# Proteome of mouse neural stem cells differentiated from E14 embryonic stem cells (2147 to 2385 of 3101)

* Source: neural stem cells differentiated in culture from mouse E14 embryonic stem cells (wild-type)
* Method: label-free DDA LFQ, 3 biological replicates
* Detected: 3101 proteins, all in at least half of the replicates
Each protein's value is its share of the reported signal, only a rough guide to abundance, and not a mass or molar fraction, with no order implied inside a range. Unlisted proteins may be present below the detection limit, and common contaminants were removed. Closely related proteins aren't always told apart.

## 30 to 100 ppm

| gene | name |
| --- | --- |
| Acot1/Acot2 | Acyl-coenzyme A thioesterase 1 |
| Adpgk | ADP-dependent glucokinase |
| Aen | Apoptosis-enhancing nuclease |
| Ak6 | Adenylate kinase isoenzyme 6 |
| Aldh4a1 | Delta-1-pyrroline-5-carboxylate dehydrogenase, mitochondrial |
| Amt | Aminomethyltransferase, mitochondrial |
| Anapc4 | Anaphase-promoting complex subunit 4 |
| Ankle2 | Ankyrin repeat and LEM domain-containing protein 2 |
| Anxa3 | Annexin A3 |
| Ap1s1 | AP-1 complex subunit sigma-1A |
| Ap2s1 | AP-2 complex subunit sigma |
| Ap3b1 | AP-3 complex subunit beta-1 |
| Appl1 | DCC-interacting protein 13-alpha |
| Arfgap2 | ADP-ribosylation factor GTPase-activating protein 2 |
| Arhgef1 | Rho guanine nucleotide exchange factor 1 |
| Armc6 | Armadillo repeat-containing protein 6 |
| Atp1b1 | Sodium/potassium-transporting ATPase subunit beta-1 |
| Bag3 | BAG family molecular chaperone regulator 3 |
| Baz2a | Bromodomain adjacent to zinc finger domain protein 2A |
| Bcar1 | Breast cancer anti-estrogen resistance protein 1 |
| Bcat2 | Branched-chain-amino-acid aminotransferase, mitochondrial |
| Bend3 | BEN domain-containing protein 3 |
| Blzf1 | Golgin-45 |
| Brcc3 | Lys-63-specific deubiquitinase BRCC36 |
| Brd7 | Bromodomain-containing protein 7 |
| Carnmt1 | Carnosine N-methyltransferase |
| Casc3 | Protein CASC3 |
| Cbfb | Core-binding factor subunit beta |
| Cc2d1b | Coiled-coil and C2 domain-containing protein 1B |
| Cetn3 | Centrin-3 |
| Cfl2 | Cofilin-2 |
| Chaf1b | Chromatin assembly factor 1 subunit B |
| Chd1 | Chromodomain-helicase-DNA-binding protein 1 |
| Chmp3 | Charged multivesicular body protein 3 |
| Ciao1 | Probable cytosolic iron-sulfur protein assembly protein CIAO1 |
| Cip2a | Protein CIP2A |
| Clpx | ATP-dependent clpX-like chaperone, mitochondrial |
| Cluh | Clustered mitochondria protein homolog |
| Cnot8 | CCR4-NOT transcription complex subunit 8 |
| Cox7a2l | Cytochrome c oxidase subunit 7A2-like, mitochondrial |
| Cryz | Quinone oxidoreductase |
| Ctdp1 | RNA polymerase II subunit A C-terminal domain phosphatase |
| Cul7 | Cullin-7 |
| Cyrib | CYFIP-related Rac1 interactor B |
| Dcaf13 | DDB1- and CUL4-associated factor 13 |
| Dicer1 | Endoribonuclease Dicer |
| Dnajc24 | DnaJ homolog subfamily C member 24 |
| Dpm3 | Dolichol-phosphate mannosyltransferase subunit 3 |
| Dpysl3 | Dihydropyrimidinase-related protein 3 |
| Eif4e2 | Eukaryotic translation initiation factor 4E type 2 |
| Eml4 | Echinoderm microtubule-associated protein-like 4 |
| Epb41 | Protein 4.1 |
| Eps15l1 | Epidermal growth factor receptor substrate 15-like 1 |
| Exosc8 | Exosome complex component RRP43 |
| Fam169a | Soluble lamin-associated protein of 75 kDa |
| Fam98a | Protein FAM98A |
| Fermt2 | Fermitin family homolog 2 |
| Fhl3 | Four and a half LIM domains protein 3 |
| Fiz1 | Flt3-interacting zinc finger protein 1 |
| Fkbp5 | Peptidyl-prolyl cis-trans isomerase FKBP5 |
| Fkbp8 | Peptidyl-prolyl cis-trans isomerase FKBP8 |
| Fmr1 | Fragile X messenger ribonucleoprotein 1 |
| Fundc2 | FUN14 domain-containing protein 2 |
| Fxn | Frataxin, mitochondrial |
| Gatad2a | Transcriptional repressor p66 alpha |
| Gcat | 2-amino-3-ketobutyrate coenzyme A ligase, mitochondrial |
| Gga3 | ADP-ribosylation factor-binding protein GGA3 |
| Gigyf2 | GRB10-interacting GYF protein 2 |
| Gins2 | DNA replication complex GINS protein PSF2 |
| Gins3 | DNA replication complex GINS protein PSF3 |
| Gins4 | DNA replication complex GINS protein SLD5 |
| Golga2 | Golgin subfamily A member 2 |
| Golga5 | Golgin subfamily A member 5 |
| Gorasp2 | Golgi reassembly-stacking protein 2 |
| Gpn1 | GPN-loop GTPase 1 |
| Hdgfl3 | Hepatoma-derived growth factor-related protein 3 |
| Hnrnph2 | Heterogeneous nuclear ribonucleoprotein H2 |
| Hnrnpul1 | Heterogeneous nuclear ribonucleoprotein U-like protein 1 |
| Hspbap1 | HSPB1-associated protein 1 |
| Ifitm2 | Interferon-induced transmembrane protein 2 |
| Igfbp2 | Insulin-like growth factor-binding protein 2 |
| Imp3 | U3 small nucleolar ribonucleoprotein protein IMP3 |
| Isoc1 | Isochorismatase domain-containing protein 1 |
| Ivns1abp | Influenza virus NS1A-binding protein homolog |
| Jagn1 | Protein jagunal homolog 1 |
| Jam3 | Junctional adhesion molecule C |
| Kcmf1 | E3 ubiquitin-protein ligase KCMF1 |
| Kgd4 | Alpha-ketoglutarate dehydrogenase component 4 |
| Kif15 | Kinesin-like protein KIF15 |
| Kif22 | Kinesin-like protein KIF22 |
| Kifc1 | Kinesin-like protein KIFC1 |
| Klc2 | Kinesin light chain 2 |
| Kpna1 | Importin subunit alpha-5 |
| Kri1 | Protein KRI1 homolog |
| Krr1 | KRR1 small subunit processome component homolog |
| Kti12 | Protein KTI12 homolog |
| Lamc1 | Laminin subunit gamma-1 |
| Larp7 | La-related protein 7 |
| LRWD1 | Leucine-rich repeat and WD repeat-containing protein 1 |
| Maged1 | Melanoma-associated antigen D1 |
| Map4k5 | Mitogen-activated protein kinase kinase kinase kinase 5 |
| Mien1 | Migration and invasion enhancer 1 |
| Mkln1 | Muskelin |
| Mogs | Mannosyl-oligosaccharide glucosidase |
| Mri1 | Methylthioribose-1-phosphate isomerase |
| Mrpl39 | Large ribosomal subunit protein mL39 |
| Mrpl42 | Large ribosomal subunit protein mL42 |
| Mrpl49 | Large ribosomal subunit protein mL49 |
| Mrps9 | Small ribosomal subunit protein uS9m |
| Mt-Cyb | Cytochrome b |
| Mta3 | Metastasis-associated protein MTA3 |
| Mtr | Methionine synthase |
| Ncoa5 | Nuclear receptor coactivator 5 |
| Ndufa2 | NADH dehydrogenase [ubiquinone] 1 alpha subcomplex subunit 2 |
| Ndufa6 | NADH dehydrogenase [ubiquinone] 1 alpha subcomplex subunit 6 |
| Ndufa7 | NADH dehydrogenase [ubiquinone] 1 alpha subcomplex subunit 7 |
| Ndufb5 | NADH dehydrogenase [ubiquinone] 1 beta subcomplex subunit 5, mitochondrial |
| Ndufs7 | NADH dehydrogenase [ubiquinone] iron-sulfur protein 7, mitochondrial |
| Nectin2 | Nectin-2 |
| Ngdn | Neuroguidin |
| Nipbl | Nipped-B-like protein |
| Nmt2 | Glycylpeptide N-tetradecanoyltransferase 2 |
| Nol11 | Nucleolar protein 11 |
| Nsmce3 | Non-structural maintenance of chromosomes element 3 homolog |
| Nt5c3b | 7-methylguanosine phosphate-specific 5'-nucleotidase |
| Nup88 | Nuclear pore complex protein Nup88 |
| Orc5 | Origin recognition complex subunit 5 |
| Ormdl2 | ORM1-like protein 2 |
| Osgep | tRNA N6-adenosine threonylcarbamoyltransferase |
| Otud6b | Deubiquitinase OTUD6B |
| Parn | Poly(A)-specific ribonuclease PARN |
| Pbrm1 | Protein polybromo-1 |
| Pcm1 | Pericentriolar material 1 protein |
| Pcyox1 | Prenylcysteine oxidase 1 |
| Pdcd2 | Programmed cell death protein 2 |
| Pdxdc1 | Pyridoxal-dependent decarboxylase domain-containing protein 1 |
| Peg10 | Retrotransposon-derived protein PEG10 |
| Pepd | Xaa-Pro dipeptidase |
| Pex19 | Peroxisomal biogenesis factor 19 |
| Pgm3 | Phosphoacetylglucosamine mutase |
| Pip4k2c | Phosphatidylinositol 5-phosphate 4-kinase type-2 gamma |
| Pitpna | Phosphatidylinositol transfer protein alpha isoform |
| Plekha1 | Pleckstrin homology domain-containing family A member 1 |
| Plod3 | Multifunctional procollagen lysine hydroxylase and glycosyltransferase LH3 |
| Pml | Protein PML |
| Pmpcb | Mitochondrial-processing peptidase subunit beta |
| Poglut2 | Protein O-glucosyltransferase 2 |
| Pola2 | DNA polymerase alpha subunit B |
| Pole3 | DNA polymerase epsilon subunit 3 |
| Polr1a | DNA-directed RNA polymerase I subunit RPA1 |
| Polr1d | DNA-directed RNA polymerases I and III subunit RPAC2 |
| Polr2a | DNA-directed RNA polymerase II subunit RPB1 |
| Pou5f1 | POU domain, class 5, transcription factor 1 |
| Ppm1a | Protein phosphatase 1A |
| Ppp2r5e | Serine/threonine-protein phosphatase 2A 56 kDa regulatory subunit epsilon isoform |
| Prdx5 | Peroxiredoxin-5, mitochondrial |
| Prkci | Protein kinase C iota type |
| Prpf38b | Pre-mRNA-splicing factor 38B |
| Psmg2 | Proteasome assembly chaperone 2 |
| Pwp2 | Periodic tryptophan protein 2 homolog |
| Pycard | Apoptosis-associated speck-like protein containing a CARD |
| Rab5c | Ras-related protein Rab-5C |
| Rad21 | Double-strand-break repair protein rad21 homolog |
| Rap1gds1 | Rap1 GTPase-GDP dissociation stimulator 1 |
| Rbm4/Rbm4b | RNA-binding protein 4 |
| Rbm42 | RNA-binding protein 42 |
| Rngtt | mRNA-capping enzyme |
| Rock1 | Rho-associated protein kinase 1 |
| Rpap3 | RNA polymerase II-associated protein 3 |
| Rwdd4 | RWD domain-containing protein 4 |
| Rybp | RING1 and YY1-binding protein |
| Sall2 | Sal-like protein 2 |
| Sap30bp | SAP30-binding protein |
| Scrn2 | Secernin-2 |
| Scyl2 | SCY1-like protein 2 |
| Serpinb6 | Serpin B6 |
| Sfxn1 | Sideroflexin-1 |
| Skic3 | Superkiller complex protein 3 |
| Slc35f2 | Solute carrier family 35 member F2 |
| Slc38a4 | Sodium-coupled neutral amino acid transporter 4 |
| Sltm | SAFB-like transcription modulator |
| Slu7 | Pre-mRNA-splicing factor SLU7 |
| Smad2/Smad3/Smad9 | Mothers against decapentaplegic homolog 2 |
| Smap1 | Stromal membrane-associated protein 1 |
| Smpd4 | Sphingomyelin phosphodiesterase 4 |
| Snap47 | Synaptosomal-associated protein 47 |
| Snx4 | Sorting nexin-4 |
| Spats2 | Spermatogenesis-associated serine-rich protein 2 |
| Srpra | Signal recognition particle receptor subunit alpha |
| Stk38 | Serine/threonine-protein kinase 38 |
| Strn4 | Striatin-4 |
| Supt4h1b/Supt4h1a | Transcription elongation factor SPT4-B |
| Taok1 | Serine/threonine-protein kinase TAO1 |
| Tdp2 | Tyrosyl-DNA phosphodiesterase 2 |
| Tfip11 | Tuftelin-interacting protein 11 |
| Thoc6 | THO complex subunit 6 homolog |
| Timeless | Protein timeless homolog |
| Timm44 | Mitochondrial import inner membrane translocase subunit TIM44 |
| Tle3/Tle2 | Transducin-like enhancer protein 3 |
| Tmed2 | Transmembrane emp24 domain-containing protein 2 |
| Tmem43 | Transmembrane protein 43 |
| Tmx1 | Thioredoxin-related transmembrane protein 1 |
| Tmx3 | Protein disulfide-isomerase TMX3 |
| Tprkb | EKC/KEOPS complex subunit Tprkb |
| Trim33 | E3 ubiquitin-protein ligase TRIM33 |
| Trip10 | Cdc42-interacting protein 4 |
| Trmt1 | tRNA (guanine(26)-N(2))-dimethyltransferase |
| Trmt5 | tRNA (guanine(37)-N(1))-methyltransferase |
| Ttc1 | Tetratricopeptide repeat protein 1 |
| Ttc27 | Tetratricopeptide repeat protein 27 |
| Ttc33 | Tetratricopeptide repeat protein 33 |
| Ube2r2 | Ubiquitin-conjugating enzyme E2 R2 |
| Ube2t | Ubiquitin-conjugating enzyme E2 T |
| Ube2z | Ubiquitin-conjugating enzyme E2 Z |
| Ubr2 | E3 ubiquitin-protein ligase UBR2 |
| Ubr5 | E3 ubiquitin-protein ligase UBR5 |
| Ufc1 | Ubiquitin-fold modifier-conjugating enzyme 1 |
| Ufd1 | Ubiquitin recognition factor in ER-associated degradation protein 1 |
| Urod | Uroporphyrinogen decarboxylase |
| Usp24 | Ubiquitin carboxyl-terminal hydrolase 24 |
| Usp4 | Ubiquitin carboxyl-terminal hydrolase 4 |
| Utp4 | U3 small nucleolar RNA-associated protein 4 homolog |
| Vps35l | VPS35 endosomal protein-sorting factor-like |
| Vta1 | Vacuolar protein sorting-associated protein VTA1 homolog |
| Vwa5a | von Willebrand factor A domain-containing protein 5A |
| Wapl | Wings apart-like protein homolog |
| Washc1 | WASH complex subunit 1 |
| Wdhd1 | WD repeat and HMG-box DNA-binding protein 1 |
| Wdr26 | WD repeat-containing protein 26 |
| Xpo7 | Exportin-7 |
| Ythdf1 | YTH domain-containing family protein 1 |
| Zc3h14 | Zinc finger CCCH domain-containing protein 14 |
| Zcchc8 | Zinc finger CCHC domain-containing protein 8 |
| Zdbf2 | DBF4-type zinc finger-containing protein 2 homolog |
| Zfand6 | AN1-type zinc finger protein 6 |
| Znf830 | Zinc finger protein 830 |
| Zng1 | Zinc-regulated GTPase metalloprotein activator 1 |
| Zscan10 | Zinc finger and SCAN domain-containing protein 10 |
| Zyg11b | Protein zyg-11 homolog B |